## Trypanosoma cruzi TCDM_08011 – acireductone dioxygenase (Fe(2+)-requiring)

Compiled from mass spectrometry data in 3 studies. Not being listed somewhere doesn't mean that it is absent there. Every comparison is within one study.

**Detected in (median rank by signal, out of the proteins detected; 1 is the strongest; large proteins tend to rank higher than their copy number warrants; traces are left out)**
- cultured cells	no. 96 of 3200 (3 studies, 51 to 140)
- cultured cells (Trypanosoma cruzi with Rattus norvegicus)	no. 280 of 3100 (1 study)
- cultured cells	no. 800 of 1900 (1 study)

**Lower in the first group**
- amastigotes vs epimastigotes [Trypanosoma cruzi Sylvio X10 amastigotes purified from infected H9-C2 cardiomyocyte cultures vs Trypanosoma cruzi Sylvio X10 epimastigotes from axenic culture]: 2-fold (n=4)
- cell-derived trypomastigotes vs epimastigotes [Trypanosoma cruzi Sylvio X10 cell culture-derived trypomastigotes from infected H9-C2 cardiomyocyte cultures vs Trypanosoma cruzi Sylvio X10 epimastigotes from axenic culture]: 2-fold (n=4)